Equus caballus F6Z2I7 (Glutathione S-transferase)

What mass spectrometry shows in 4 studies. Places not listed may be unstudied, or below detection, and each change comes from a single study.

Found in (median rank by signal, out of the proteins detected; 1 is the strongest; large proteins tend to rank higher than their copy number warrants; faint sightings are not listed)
endometrium; no. 76 of 2000 (1 study)
seminal plasma; no. 200 of 550 (1 study)
yolk sac fluid; no. 390 of 660 (1 study)
myofibroblasts; no. 1500 of 3200 (1 study)